**Metabolites identified in liver of saline-treated control mice from a maternal immune activation study**

Maternal immune activation is a mouse model for autism-related traits in offspring. Pregnant mice are injected with poly I:C, a synthetic double-stranded RNA that mimics viral infection. The liver here comes from a control animal that received saline and no Streptococcus, and was profiled by untargeted LC-MS/MS with library matching of fragment spectra.

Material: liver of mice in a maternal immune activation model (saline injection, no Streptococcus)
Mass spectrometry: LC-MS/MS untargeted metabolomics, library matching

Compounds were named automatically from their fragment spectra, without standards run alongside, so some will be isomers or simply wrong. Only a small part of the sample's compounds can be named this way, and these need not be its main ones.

Lumichrome; N-Acetylphenylalanine; N6-Succinyl-AMP; N6-Succinyladenosine; Riboflavin; Tyrosine.

Riboflavin (vitamin B2), which the liver stores, was matched together with lumichrome, a product of riboflavin breakdown that can also form by light exposure during handling. The purine synthesis intermediate N6-succinyl-AMP, its nucleoside N6-succinyladenosine and the aromatic amino acid tyrosine were also matched.